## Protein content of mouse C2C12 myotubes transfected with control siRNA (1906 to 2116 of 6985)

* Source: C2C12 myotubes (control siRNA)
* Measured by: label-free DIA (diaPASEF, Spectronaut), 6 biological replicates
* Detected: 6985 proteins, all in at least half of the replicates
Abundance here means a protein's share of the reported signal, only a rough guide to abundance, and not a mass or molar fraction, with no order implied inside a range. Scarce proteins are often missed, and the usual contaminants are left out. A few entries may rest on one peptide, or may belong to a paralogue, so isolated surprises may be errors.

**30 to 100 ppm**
* Aacs (Acetoacetyl-CoA synthetase)
* Abcg2 (Broad substrate specificity ATP-binding cassette transporter ABCG2)
* Abhd1 (Protein ABHD1)
* Acox3 (Peroxisomal acyl-coenzyme A oxidase 3)
* Acsf2 (Medium-chain acyl-CoA ligase ACSF2, mitochondrial)
* Actr1a (Alpha-centractin)
* Adprh (ADP-ribosylhydrolase ARH1)
* Agfg1 (Arf-GAP domain and FG repeat-containing protein 1)
* Aldh4a1 (Delta-1-pyrroline-5-carboxylate dehydrogenase, mitochondrial)
* Alg2 (Alpha-1,3/1,6-mannosyltransferase ALG2)
* Anapc4 (Anaphase-promoting complex subunit 4)
* Arfgap2 (ADP-ribosylation factor GTPase-activating protein 2)
* Arfip1 (Arfaptin-1)
* Arhgap1 (Rho GTPase-activating protein 1)
* Armc10 (Armadillo repeat-containing protein 10)
* Atp6v1c1 (V-type proton ATPase subunit C 1)
* Baz1b (Tyrosine-protein kinase BAZ1B)
* Bop1 (Ribosome biogenesis protein BOP1)
* Bpnt2 (Golgi-resident adenosine 3',5'-bisphosphate 3'-phosphatase)
* Cacng1 (Voltage-dependent calcium channel gamma-1 subunit)
* Capn1 (Calpain-1 catalytic subunit)
* Cdk9 (Cyclin-dependent kinase 9)
* Cds2 (Phosphatidate cytidylyltransferase 2)
* Cenpc (Centromere protein C)
* Cers2 (Ceramide synthase 2)
* Clcn5 (H(+)/Cl(-) exchange transporter 5)
* Comtd1 (Catechol O-methyltransferase domain-containing protein 1)
* Cops5 (COP9 signalosome complex subunit 5)
* Coq3 (Ubiquinone biosynthesis O-methyltransferase, mitochondrial)
* Cox15 (Heme A synthase COX15)
* Cpox (Oxygen-dependent coproporphyrinogen-III oxidase, mitochondrial)
* Creg1 (Protein CREG1)
* Creld2 (Protein disulfide isomerase Creld2)
* Csnk1a1 (Casein kinase I isoform alpha)
* Csrp3 (Cysteine and glycine-rich protein 3)
* Cst3 (Cystatin-C)
* Cyb5a (Cytochrome b5)
* Cyfip1 (Cytoplasmic FMR1-interacting protein 1)
* Dcps (m7GpppX diphosphatase)
* Dctn1 (Dynactin subunit 1)
* Ddah2 (Putative hydrolase DDAH2)
* Ddx50 (ATP-dependent RNA helicase DDX50)
* Dglucy (D-glutamate cyclase, mitochondrial)
* Dhcr24 (Delta(24)-sterol reductase)
* Dkc1 (H/ACA ribonucleoprotein complex subunit DKC1)
* Dnajc10 (DnaJ homolog subfamily C member 10)
* Dock7 (Dedicator of cytokinesis protein 7)
* Dvl3 (Segment polarity protein dishevelled homolog DVL-3)
* Dync1i2 (Cytoplasmic dynein 1 intermediate chain 2)
* Ece1 (Endothelin-converting enzyme 1)
* Eif4e2 (Eukaryotic translation initiation factor 4E type 2)
* Emc3 (ER membrane protein complex subunit 3)
* Endog (Endonuclease G, mitochondrial)
* Eny2 (Transcription and mRNA export factor ENY2)
* Ero1a (ERO1-like protein alpha)
* Ezr (Ezrin)
* Fahd2a (Oxaloacetate tautomerase Fahd2a, mitochondrial)
* Fam171a2 (Protein FAM171A2)
* Fam83h (Protein FAM83H)
* Fbxo6 (F-box only protein 6)
* Fermt2 (Fermitin family homolog 2)
* Fhl2 (Four and a half LIM domains protein 2)
* Fkbp7 (Peptidyl-prolyl cis-trans isomerase FKBP7)
* Fto (Alpha-ketoglutarate-dependent dioxygenase FTO)
* Fut11 (GDP-fucose protein O-fucosyltransferase 4)
* Galns (N-acetylgalactosamine-6-sulfatase)
* Gid8 (Glucose-induced degradation protein 8 homolog)
* Glmp (Glycosylated lysosomal membrane protein)
* Golga7 (Golgin subfamily A member 7)
* Gosr1 (Golgi SNAP receptor complex member 1)
* Gstm1 (Glutathione S-transferase Mu 1)
* H2-D1 (H-2 class I histocompatibility antigen, D-K alpha chain)
* Haus3 (HAUS augmin-like complex subunit 3)
* Hmox2 (Heme oxygenase 2)
* Hnrnpll (Heterogeneous nuclear ribonucleoprotein L-like)
* Hnrnpul2 (Heterogeneous nuclear ribonucleoprotein U-like protein 2)
* Hsd17b7 (3-keto-steroid reductase/17-beta-hydroxysteroid dehydrogenase 7)
* Hspbap1 (HSPB1-associated protein 1)
* Ipo7 (Importin-7)
* Itgb5 (Integrin beta-5)
* Kpna2 (Importin subunit alpha-1)
* Lamtor2 (Ragulator complex protein LAMTOR2)
* Lamtor3 (Ragulator complex protein LAMTOR3)
* Larp4b (La-related protein 4B)
* Letmd1 (LETM1 domain-containing protein 1)
* Lin7c (Protein lin-7 homolog C)
* Lipa (Lysosomal acid lipase/cholesteryl ester hydrolase)
* Lonp2 (Lon protease homolog 2, peroxisomal)
* Lsm7 (U6 snRNA-associated Sm-like protein LSm7)
* Lss (Lanosterol synthase)
* Lta4h (Leukotriene A-4 hydrolase)
* Macf1 (Microtubule-actin cross-linking factor 1)
* Map1a (Microtubule-associated protein 1A)
* Mat2b (Methionine adenosyltransferase 2 subunit beta)
* Megf10 (Multiple epidermal growth factor-like domains protein 10)
* Micos10 (MICOS complex subunit Mic10)
* Mipep (Mitochondrial intermediate peptidase)
* Mospd1 (Motile sperm domain-containing protein 1)
* Mrc2 (C-type mannose receptor 2)
* Mrpl16 (Large ribosomal subunit protein uL16m)
* Mrpl22 (Large ribosomal subunit protein uL22m)
* Mrpl4 (Large ribosomal subunit protein uL4m)
* Mrps35 (28S ribosomal protein S35, mitochondrial)
* Mthfd1 (C-1-tetrahydrofolate synthase, cytoplasmic)
* Mtnd1 (NADH-ubiquinone oxidoreductase chain 1)
* Myl7 (Myosin regulatory light chain 2, atrial isoform)
* Mypn (Myopalladin)
* Naa15 (N-alpha-acetyltransferase 15, NatA auxiliary subunit)
* Nat10 (RNA cytidine acetyltransferase)
* Ncbp1 (Nuclear cap-binding protein subunit 1)
* Nceh1 (Neutral cholesterol ester hydrolase 1)
* Ncs1 (Neuronal calcium sensor 1)
* Nisch (Nischarin)
* Nrap (Nebulin-related-anchoring protein)
* Nufip2 (FMR1-interacting protein NUFIP2)
* Nup160 (Nuclear pore complex protein Nup160)
* Nup98 (Nuclear pore complex protein Nup98-Nup96)
* Nxpe5 (Neurexophilin and PC-esterase domain family, member 5)
* Osbpl8 (Oxysterol-binding protein-related protein 8)
* Oxsr1 (Serine/threonine-protein kinase OSR1)
* Palm3 (Paralemmin-3)
* Park7 (Parkinson disease protein 7 homolog)
* Parvb (Beta-parvin)
* Pbdc1 (Protein PBDC1)
* Pbrm1 (Protein polybromo-1)
* Pcmt1 (Protein-L-isoaspartate(D-aspartate) O-methyltransferase)
* Pcnt (Pericentrin)
* Pcyox1l (Prenylcysteine oxidase 1-like)
* Pdcd6 (Programmed cell death protein 6)
* Pdk1 ([Pyruvate dehydrogenase (acetyl-transferring)] kinase isozyme 1, mitochondrial)
* Pes1 (Pescadillo homolog)
* Plin3 (Perilipin-3)
* Plod2 (Procollagen-lysine,2-oxoglutarate 5-dioxygenase 2)
* Plrg1 (Pleiotropic regulator 1)
* Pofut2 (GDP-fucose protein O-fucosyltransferase 2)
* Ppa2 (Inorganic pyrophosphatase 2, mitochondrial)
* Ppif (Peptidyl-prolyl cis-trans isomerase F, mitochondrial)
* Ppm1g (Protein phosphatase 1G)
* Praf2 (PRA1 family protein 2)
* Prpf3 (U4/U6 small nuclear ribonucleoprotein Prp3)
* Prpf31 (U4/U6 small nuclear ribonucleoprotein Prp31)
* Prrc2b (Protein PRRC2B)
* Psmb3 (Proteasome subunit beta type-3)
* Psmb7 (Proteasome subunit beta type-7)
* Psmd5 (26S proteasome non-ATPase regulatory subunit 5)
* Psme1 (Proteasome activator complex subunit 1)
* Ptpn1 (Tyrosine-protein phosphatase non-receptor type 1)
* Rab35 (Ras-related protein Rab-35)
* Rab9a (Ras-related protein Rab-9A)
* Rae1 (mRNA export factor)
* Rap1b (Ras-related protein Rap-1b)
* Rbms1 (RNA-binding motif, single-stranded-interacting protein 1)
* Rcn3 (Reticulocalbin-3)
* Rdh14 (Retinol dehydrogenase 14)
* Rer1 (Protein RER1)
* Retreg1 (Reticulophagy regulator 1)
* Rmdn3 (Regulator of microtubule dynamics protein 3)
* Rnaset2a/Rnaset2b (Ribonuclease T2-A)
* Rock2 (Rho-associated protein kinase 2)
* Rpl37a (Large ribosomal subunit protein eL43)
* Rprd1b (Regulation of nuclear pre-mRNA domain-containing protein 1B)
* Rragc (Ras-related GTP-binding protein C)
* Rrp12 (RRP12-like protein)
* S100a16 (Protein S100-A16)
* Safb (Scaffold attachment factor B1)
* Scamp4 (Secretory carrier-associated membrane protein 4)
* Sdf2l1 (Stromal cell-derived factor 2-like protein 1)
* Sec24b (Sec24-related gene family, member B (S. cerevisiae))
* Sec61g (Protein transport protein Sec61 subunit gamma)
* Selenot (Thioredoxin reductase-like selenoprotein T)
* Serpinb9 (Leukocyte elastase inhibitor)
* Sf3a2 (Splicing factor 3A subunit 2)
* Sgcb (Beta-sarcoglycan)
* Shroom3 (Protein Shroom3)
* Slc16a1 (Monocarboxylate transporter 1)
* Slc25a14 (Brain mitochondrial carrier protein 1)
* Slc25a46 (Mitochondrial outer membrane protein SLC25A46)
* Slc30a9 (Proton-coupled zinc antiporter SLC30A9, mitochondrial)
* Slc33a1 (Acetyl-coenzyme A transporter 1)
* Slc35b1 (Solute carrier family 35 member B1)
* Slc35b2 (Adenosine 3'-phospho 5'-phosphosulfate transporter 1)
* Slc37a2 (Glucose-6-phosphate exchanger SLC37A2)
* Slirp (SRA stem-loop-interacting RNA-binding protein, mitochondrial)
* Snx8 (Sorting nexin-8)
* Spg7 (Mitochondrial inner membrane m-AAA protease component paraplegin)
* Spryd4 (SPRY domain-containing protein 4)
* Srp19 (Signal recognition particle 19 kDa protein)
* Sspn (Sarcospan)
* Stam (Signal transducing adapter molecule 1)
* Stau1 (Double-stranded RNA-binding protein Staufen homolog 1)
* Tcf12 (Transcription factor 12)
* Tefm (Transcription elongation factor, mitochondrial)
* Tmtc3 (Protein O-mannosyl-transferase TMTC3)
* Tnks1bp1 (182 kDa tankyrase-1-binding protein)
* Tor1b (Torsin-1B)
* Tp53bp1 (TP53-binding protein 1)
* Trappc3 (Trafficking protein particle complex subunit 3)
* Trmt112 (Multifunctional methyltransferase subunit TRM112-like protein)
* Trnt1 (CCA tRNA nucleotidyltransferase 1, mitochondrial)
* Tsn (Translin)
* Ttc28 (Tetratricopeptide repeat protein 28)
* Txndc12 (Thioredoxin domain-containing protein 12)
* Uqcrq (Cytochrome b-c1 complex subunit 8)
* Usp39 (Ubiquitin carboxyl-terminal hydrolase 39)
* Vac14 (Protein VAC14 homolog)
* Vkorc1 (Vitamin K epoxide reductase complex subunit 1)
* Wars1 (Tryptophan--tRNA ligase, cytoplasmic)
* Wdr26 (WD repeat-containing protein 26)
* Wdr5 (WD repeat-containing protein 5)
* Xrcc6 (X-ray repair cross-complementing protein 6)
* Yipf4 (Protein YIPF4)